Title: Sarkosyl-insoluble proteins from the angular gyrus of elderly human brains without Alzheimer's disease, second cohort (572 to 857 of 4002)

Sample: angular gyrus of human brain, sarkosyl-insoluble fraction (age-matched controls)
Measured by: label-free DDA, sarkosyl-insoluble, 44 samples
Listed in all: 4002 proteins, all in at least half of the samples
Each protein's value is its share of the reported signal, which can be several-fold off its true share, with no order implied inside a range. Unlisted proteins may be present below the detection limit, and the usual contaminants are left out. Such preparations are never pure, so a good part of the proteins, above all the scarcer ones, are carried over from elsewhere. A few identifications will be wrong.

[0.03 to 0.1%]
ACSS1 (Acetyl-coenzyme A synthetase 2-like, mitochondrial) [Q9NUB1]; ACTG2 (Actin, gamma-enteric smooth muscle) [P63267]; ACTR2 (Actin-related protein 2) [P61160]; ACYP2 (Acylphosphatase-2) [P14621]; AK1 (Adenylate kinase isoenzyme 1) [P00568]; ANXA1 (Annexin A1) [P04083]; APP (Amyloid-beta precursor protein) [P05067]; AQP4 (Aquaporin-4) [P55087]; ARID1B (AT-rich interactive domain-containing protein 1B) [Q8NFD5]; ARPC3 (Actin-related protein 2/3 complex subunit 3) [O15145]; ASPA (Aspartoacylase) [P45381]; ATG7 (Ubiquitin-like modifier-activating enzyme ATG7) [O95352]; ATP2B2 (Plasma membrane calcium-transporting ATPase 2) [Q01814]; BDH2 (Dehydrogenase/reductase SDR family member 6) [Q9BUT1]; BLVRB (Flavin reductase (NADPH)) [P30043].
CAB39 (Calcium-binding protein 39) [Q9Y376]; CADM4 (Cell adhesion molecule 4) [Q8NFZ8]; CALR (Calreticulin) [P27797]; CAMK2D (Calcium/calmodulin-dependent protein kinase type II subunit delta) [Q13557]; CAPN2 (Calpain-2 catalytic subunit) [P17655]; CBS (Cystathionine beta-synthase) [P35520]; CKM (Creatine kinase M-type) [P06732]; CLIP2 (CAP-Gly domain-containing linker protein 2) [Q9UDT6]; CLTA (Clathrin light chain A) [P09496]; CMAS (N-acylneuraminate cytidylyltransferase) [Q8NFW8]; CNDP1 (Beta-Ala-His dipeptidase) [Q96KN2]; CNRIP1 (CB1 cannabinoid receptor-interacting protein 1) [Q96F85]; CORO1C (Coronin-1C) [Q9ULV4]; COTL1 (Coactosin-like protein) [Q14019]; CPNE5 (Copine-5) [Q9HCH3].
CPQ (Carboxypeptidase Q) [Q9Y646]; CRIP2 (Cysteine-rich protein 2) [P52943]; CRP (C-reactive protein) [P02741]; CTH (Cystathionine gamma-lyase) [P32929]; CUL2 (Cullin-2) [Q13617]; CYCS (Cytochrome c) [P99999]; DARS1 (Aspartate--tRNA ligase, cytoplasmic) [P14868]; DBN1 (Drebrin) [Q16643]; DCTN2 (Dynactin subunit 2) [Q13561]; DCXR (L-xylulose reductase) [Q7Z4W1]; DDT (D-dopachrome decarboxylase) [P30046]; DNM1 (Dynamin-1) [Q05193]; DPP7 (Dipeptidyl peptidase 2) [Q9UHL4]; DTD1 (D-aminoacyl-tRNA deacylase 1) [Q8TEA8]; EPRS1 (Bifunctional glutamate/proline--tRNA ligase) [P07814].
FABP7 (Fatty acid-binding protein, brain) [O15540]; FAH (Fumarylacetoacetase) [P16930]; FBXO2 (F-box only protein 2) [Q9UK22]; FDPS (Farnesyl pyrophosphate synthase) [P14324]; GAPDHS (Glyceraldehyde-3-phosphate dehydrogenase, testis-specific) [O14556]; GGH (Gamma-glutamyl hydrolase) [Q92820]; GLDC (Glycine dehydrogenase (decarboxylating), mitochondrial) [P23378]; GNG3 (Guanine nucleotide-binding protein G(I)/G(S)/G(O) subunit gamma-3) [P63215]; GPD1L (Glycerol-3-phosphate dehydrogenase 1-like protein) [Q8N335]; GPM6A (Neuronal membrane glycoprotein M6-a) [P51674]; GPRIN1 (G protein-regulated inducer of neurite outgrowth 1) [Q7Z2K8]; GRB2 (Growth factor receptor-bound protein 2) [P62993]; H4C1 (Histone H4) [P62805]; HADHA (Trifunctional enzyme subunit alpha, mitochondrial) [P40939]; HAGH (Hydroxyacylglutathione hydrolase, mitochondrial) [Q16775].
HBD (Hemoglobin subunit delta) [P02042]; HIBADH (3-hydroxyisobutyrate dehydrogenase, mitochondrial) [P31937]; HNRNPD (Heterogeneous nuclear ribonucleoprotein D0) [Q14103]; HNRNPU (Heterogeneous nuclear ribonucleoprotein U) [Q00839]; HSPA1L (Heat shock 70 kDa protein 1-like) [P34931]; IDH3B (Isocitrate dehydrogenase [NAD] subunit beta, mitochondrial) [O43837]; IGKV4-1 (Immunoglobulin kappa variable 4-1) [P06312]; ILF3 (Interleukin enhancer-binding factor 3) [Q12906]; IPO5 (Importin-5) [O00410]; IQGAP1 (Ras GTPase-activating-like protein IQGAP1) [P46940]; KANK3 (KN motif and ankyrin repeat domain-containing protein 3) [Q6NY19]; KHSRP (Far upstream element-binding protein 2) [Q92945]; KPNB1 (Importin subunit beta-1) [Q14974]; KTN1 (Kinectin) [Q86UP2]; LGALS1 (Galectin-1) [P09382].
LRP1B (Low-density lipoprotein receptor-related protein 1B) [Q9NZR2]; MARCKSL1 (MARCKS-related protein) [P49006]; ME2 (NAD-dependent malic enzyme, mitochondrial) [P23368]; MTAP (S-methyl-5'-thioadenosine phosphorylase) [Q13126]; MYH2 (Myosin-2) [Q9UKX2]; NAGK (N-acetyl-D-glucosamine kinase) [Q9UJ70]; NAPB (Beta-soluble NSF attachment protein) [Q9H115]; NEFH (Neurofilament heavy polypeptide) [P12036]; NELL2 (Protein kinase C-binding protein NELL2) [Q99435]; NIPSNAP3B (Protein NipSnap homolog 3B) [Q9BS92]; NQO2 (Ribosyldihydronicotinamide dehydrogenase [quinone]) [P16083]; NUDT5 (ADP-sugar pyrophosphatase) [Q9UKK9]; OGDHL (2-oxoglutarate dehydrogenase-like, mitochondrial) [Q9ULD0]; OPCML (Opioid-binding protein/cell adhesion molecule) [Q14982]; OTUB1 (Ubiquitin thioesterase OTUB1) [Q96FW1].
PA2G4 (Proliferation-associated protein 2G4) [Q9UQ80]; PABPC1 (Polyadenylate-binding protein 1) [P11940]; PDXP (Chronophin) [Q96GD0]; PIP4K2A (Phosphatidylinositol 5-phosphate 4-kinase type-2 alpha) [P48426]; PITHD1 (PITH domain-containing protein 1) [Q9GZP4]; PKLR (Pyruvate kinase PKLR) [P30613]; PLCD1 (1-phosphatidylinositol 4,5-bisphosphate phosphodiesterase delta-1) [P51178]; PNPO (Pyridoxine-5'-phosphate oxidase) [Q9NVS9]; PPIB (Peptidyl-prolyl cis-trans isomerase B) [P23284]; PRCP (Lysosomal Pro-X carboxypeptidase) [P42785]; PREPL (Prolyl endopeptidase-like) [Q4J6C6]; PRKAR2A (cAMP-dependent protein kinase type II-alpha regulatory subunit) [P13861]; PRKG1 (cGMP-dependent protein kinase 1) [Q13976]; PRRT2 (Proline-rich transmembrane protein 2) [Q7Z6L0]; PSMB6 (Proteasome subunit beta type-6) [P28072].
PSMD1 (26S proteasome non-ATPase regulatory subunit 1) [Q99460]; PSPC1 (Paraspeckle component 1) [Q8WXF1]; RAB10 (Ras-related protein Rab-10) [P61026]; RAB2A (Ras-related protein Rab-2A) [P61019]; RDX (Radixin) [P35241]; RHOA (Transforming protein RhoA) [P61586]; RPL3 (Large ribosomal subunit protein uL3) [P39023]; RTN4 (Reticulon-4) [Q9NQC3]; SARS1 (Serine--tRNA ligase, cytoplasmic) [P49591]; SEPTIN6 (Septin-6) [Q14141]; SERPINA3 (Alpha-1-antichymotrypsin) [P01011]; SGIP1 (SH3-containing GRB2-like protein 3-interacting protein 1) [Q9BQI5]; SH3GLB2 (Endophilin-B2) [Q9NR46]; SKP1 (S-phase kinase-associated protein 1) [P63208]; SLC44A1 (Choline transporter-like protein 1) [Q8WWI5].
SNRPD1 (Small nuclear ribonucleoprotein Sm D1) [P62314]; SNRPD3 (Small nuclear ribonucleoprotein Sm D3) [P62318]; SSBP1 (Single-stranded DNA-binding protein, mitochondrial) [Q04837]; STOM (Stomatin) [P27105]; SUOX (Sulfite oxidase, mitochondrial) [P51687]; SYP (Synaptophysin) [P08247]; TBC1D24 (TBC1 domain family member 24) [Q9ULP9]; TKFC (Triokinase/FMN cyclase) [Q3LXA3]; TPP1 (Tripeptidyl-peptidase 1) [O14773]; TPT1 (Translationally-controlled tumor protein) [P13693]; TTN (Titin) [Q8WZ42]; TUBA4A (Tubulin alpha-4A chain) [P68366]; TUBB2A (Tubulin beta-2A chain) [Q13885]; UBE2V2 (Ubiquitin-conjugating enzyme E2 variant 2) [Q15819]; USP14 (Ubiquitin carboxyl-terminal hydrolase 14) [P54578].
USP7 (Ubiquitin carboxyl-terminal hydrolase 7) [Q93009]; VAT1 (Synaptic vesicle membrane protein VAT-1 homolog) [Q99536]; VAT1L (Synaptic vesicle membrane protein VAT-1 homolog-like) [Q9HCJ6]; WBP2 (WW domain-binding protein 2) [Q969T9]; WDR44 (WD repeat-containing protein 44) [Q5JSH3]; WDR77 (Methylosome protein WDR77) [Q9BQA1]; ZDHHC8 (Palmitoyltransferase ZDHHC8) [Q9ULC8].

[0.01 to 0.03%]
A0A0B4J2D5 (Putative glutamine amidotransferase-like class 1 domain-containing protein 3B, mitochondrial); AAK1 (AP2-associated protein kinase 1) [Q2M2I8]; ABHD10 (Palmitoyl-protein thioesterase ABHD10, mitochondrial) [Q9NUJ1]; ACAD8 (Isobutyryl-CoA dehydrogenase, mitochondrial) [Q9UKU7]; ACOT13 (Acyl-coenzyme A thioesterase 13) [Q9NPJ3]; AHCYL1 (S-adenosylhomocysteine hydrolase-like protein 1) [O43865]; AK3 (GTP:AMP phosphotransferase AK3, mitochondrial) [Q9UIJ7]; ALCAM (CD166 antigen) [Q13740]; ANXA4 (Annexin A4) [P09525]; AP1B1 (AP-1 complex subunit beta-1) [Q10567]; AP3D1 (AP-3 complex subunit delta-1) [O14617]; APCS (Serum amyloid P-component) [P02743]; ARGLU1 (Arginine and glutamate-rich protein 1) [Q9NWB6]; ARHGEF6 (Rho guanine nucleotide exchange factor 6) [Q15052]; ARPC5L (Actin-related protein 2/3 complex subunit 5-like protein) [Q9BPX5]; ARRB1 (Beta-arrestin-1) [P49407]; ARSA (Arylsulfatase A) [P15289]; ASAH1 (Acid ceramidase) [Q13510]; ASS1 (Argininosuccinate synthase) [P00966]; ATP1B2 (Sodium/potassium-transporting ATPase subunit beta-2) [P14415]; ATP6AP1 (V-type proton ATPase subunit S1) [Q15904]; ATP8B4 (Probable phospholipid-transporting ATPase IM) [Q8TF62]; BBOX1 (Gamma-butyrobetaine dioxygenase) [O75936]; BCAS1 (Breast carcinoma-amplified sequence 1) [O75363]; BLVRA (Biliverdin reductase A) [P53004]; C1orf50 (Uncharacterized protein C1orf50) [Q9BV19]; C1QA (Complement C1q subcomponent subunit A) [P02745]; C1QC (Complement C1q subcomponent subunit C) [P02747]; CACNA2D3 (Voltage-dependent calcium channel subunit alpha-2/delta-3) [Q8IZS8].
CADM1 (Cell adhesion molecule 1) [Q9BY67]; CADM2 (Cell adhesion molecule 2) [Q8N3J6]; CADM3 (Cell adhesion molecule 3) [Q8N126]; CALD1 (Caldesmon) [Q05682]; CAPZA2 (F-actin-capping protein subunit alpha-2) [P47755]; CD9 (CD9 antigen) [P21926]; CDC37 (Hsp90 co-chaperone Cdc37) [Q16543]; CES1 (Liver carboxylesterase 1) [P23141]; CFL2 (Cofilin-2) [Q9Y281]; CLSTN1 (Calsyntenin-1) [O94985]; CLTB (Clathrin light chain B) [P09497]; COL3A1 (Collagen alpha-1(III) chain) [P02461]; CPE (Carboxypeptidase E) [P16870]; CPM (Carboxypeptidase M) [P14384]; CPNE6 (Copine-6) [O95741]; CPPED1 (Serine/threonine-protein phosphatase CPPED1) [Q9BRF8]; CPS1 (Carbamoyl-phosphate synthase [ammonia], mitochondrial) [P31327]; CST3 (Cystatin-C) [P01034]; CSTB (Cystatin-B) [P04080]; CTSB (Cathepsin B) [P07858]; CUL1 (Cullin-1) [Q13616]; CYB5R2 (NADH-cytochrome b5 reductase 2) [Q6BCY4]; DDAH2 (Putative hydrolase DDAH2) [O95865]; DDX1 (ATP-dependent RNA helicase DDX1) [Q92499]; DENND5A (DENN domain-containing protein 5A) [Q6IQ26]; DMXL2 (DmX-like protein 2) [Q8TDJ6]; DOK7 (Protein Dok-7) [Q18PE1]; DPP10 (Inactive dipeptidyl peptidase 10) [Q8N608]; EEF1B2 (Elongation factor 1-beta) [P24534].
EMILIN1 (EMILIN-1) [Q9Y6C2]; FAHD2A (Oxaloacetate tautomerase FAHD2A, mitochondrial) [Q96GK7]; FLNC (Filamin-C) [Q14315]; GABARAPL2 (Gamma-aminobutyric acid receptor-associated protein-like 2) [P60520]; GCDH (Glutaryl-CoA dehydrogenase, mitochondrial) [Q92947]; GGCT (Gamma-glutamylcyclotransferase) [O75223]; GLTP (Glycolipid transfer protein) [Q9NZD2]; GMPS (GMP synthase [glutamine-hydrolyzing]) [P49915]; GNAQ (Guanine nucleotide-binding protein G(q) subunit alpha) [P50148]; GNG12 (Guanine nucleotide-binding protein G(I)/G(S)/G(O) subunit gamma-12) [Q9UBI6]; GOLGA4 (Golgin subfamily A member 4) [Q13439]; GPD1 (Glycerol-3-phosphate dehydrogenase [NAD(+)], cytoplasmic) [P21695]; HIBCH (3-hydroxyisobutyryl-CoA hydrolase, mitochondrial) [Q6NVY1]; HMGB1 (High mobility group protein B1) [P09429]; HNRNPA3 (Heterogeneous nuclear ribonucleoprotein A3) [P51991]; HNRNPL (Heterogeneous nuclear ribonucleoprotein L) [P14866]; HSD17B10 (3-hydroxyacyl-CoA dehydrogenase type-2) [Q99714]; HSPA12A (Heat shock 70 kDa protein 12A) [O43301]; IGHG2 (Immunoglobulin heavy constant gamma 2) [P01859]; IGHG3 (Immunoglobulin heavy constant gamma 3) [P01860]; ITIH2 (Inter-alpha-trypsin inhibitor heavy chain H2) [P19823]; LAMA5 (Laminin subunit alpha-5) [O15230]; LGALS3 (Galectin-3) [P17931]; MAG (Myelin-associated glycoprotein) [P20916]; MAN2B1 (Lysosomal alpha-mannosidase) [O00754]; MAP2K1 (Dual specificity mitogen-activated protein kinase kinase 1) [Q02750]; MEGF8 (Multiple epidermal growth factor-like domains protein 8) [Q7Z7M0]; MIF (Macrophage migration inhibitory factor) [P14174]; MOG (Myelin-oligodendrocyte glycoprotein) [Q16653].
MPI (Mannose-6-phosphate isomerase) [P34949]; MPST (3-mercaptopyruvate sulfurtransferase) [P25325]; MYH7B (Myosin-7B) [A7E2Y1]; NADK2 (NAD kinase 2, mitochondrial) [Q4G0N4]; NADSYN1 (Glutamine-dependent NAD(+) synthetase) [Q6IA69]; NAPG (Gamma-soluble NSF attachment protein) [Q99747]; NDUFS1 (NADH-ubiquinone oxidoreductase 75 kDa subunit, mitochondrial) [P28331]; NEO1 (Neogenin) [Q92859]; NPM1 (Nucleophosmin) [P06748]; NQO1 (NAD(P)H dehydrogenase [quinone] 1) [P15559]; NRXN1 (Neurexin-1) [Q9ULB1]; NSFL1C (NSFL1 cofactor p47) [Q9UNZ2]; NTM (Neurotrimin) [Q9P121]; OPLAH (5-oxoprolinase) [O14841]; PDCD4 (Programmed cell death protein 4) [Q53EL6]; PDCD6 (Programmed cell death protein 6) [O75340]; PDIA4 (Protein disulfide-isomerase A4) [P13667]; PFAS (Phosphoribosylformylglycinamidine synthase) [O15067]; PFDN2 (Prefoldin subunit 2) [Q9UHV9]; PGP (Glycerol-3-phosphate phosphatase) [A6NDG6]; PITPNA (Phosphatidylinositol transfer protein alpha isoform) [Q00169]; PLD3 (5'-3' exonuclease PLD3) [Q8IV08]; PRMT1 (Protein arginine N-methyltransferase 1) [Q99873]; PSMB10 (Proteasome subunit beta type-10) [P40306]; PTGR1 (Prostaglandin reductase 1) [Q14914]; RAB5B (Ras-related protein Rab-5B) [P61020]; RAB8B (Ras-related protein Rab-8B) [Q92930]; RABGAP1L (Rab GTPase-activating protein 1-like, isoform 10) [B7ZAP0]; RABGGTA (Geranylgeranyl transferase type-2 subunit alpha) [Q92696].
RAD23B (UV excision repair protein RAD23 homolog B) [P54727]; RGN (Regucalcin) [Q15493]; RNPEP (Aminopeptidase B) [Q9H4A4]; RPL7 (Large ribosomal subunit protein uL30) [P18124]; RPL7A (Large ribosomal subunit protein eL8) [P62424]; RPS18 (Small ribosomal subunit protein uS13) [P62269]; RPS23 (Small ribosomal subunit protein uS12) [P62266]; RPSA (Small ribosomal subunit protein uS2) [P08865]; S100A13 (Protein S100-A13) [Q99584]; S100A9 (Protein S100-A9) [P06702]; SEMA7A (Semaphorin-7A) [O75326]; SH3GL3 (Endophilin-A3) [Q99963]; SNRPA1 (U2 small nuclear ribonucleoprotein A') [P09661]; SNRPGP15 (Putative small nuclear ribonucleoprotein G-like protein 15) [A8MWD9]; SORL1 (Sortilin-related receptor) [Q92673]; SP140 (Nuclear body protein SP140) [Q13342]; SV2A (Synaptic vesicle glycoprotein 2A) [Q7L0J3]; TBCB (Tubulin-folding cofactor B) [Q99426]; TENM4 (Teneurin-4) [Q6N022]; TOLLIP (Toll-interacting protein) [Q9H0E2]; TPM1 (Tropomyosin alpha-1 chain) [P09493]; TUBB3 (Tubulin beta-3 chain) [Q13509]; TXN (Thioredoxin) [P10599]; UBE2N (Ubiquitin-conjugating enzyme E2 N) [P61088]; UGGT1 (UDP-glucose:glycoprotein glucosyltransferase 1) [Q9NYU2]; XPO7 (Exportin-7) [Q9UIA9]; ZC3H11B (Zinc finger CCCH domain-containing protein 11B) [A0A1B0GTU1]; ZNF462 (Zinc finger protein 462) [Q96JM2].